## Probable serine carboxypeptidase CPVL (cpvl), Danio rerio

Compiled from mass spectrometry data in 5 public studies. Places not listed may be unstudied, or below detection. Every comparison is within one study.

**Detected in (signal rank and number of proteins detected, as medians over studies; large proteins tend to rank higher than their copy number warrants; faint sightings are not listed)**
- larval trunk — #1100 of 5700 (1 study)
- liver — #1100 of 5200 (1 study)
- PAC2 cells — #1900 of 6400 (1 study)
- embryo — #1500 of 3800 (1 study)
- endothelial cells — #1300 of 2000 (1 study)

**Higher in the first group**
- day 28 (late stationary phase) vs day 4 (early exponential phase) [zebrafish PAC2 embryonic cell line cultured cells]: 1.8-fold (n=3)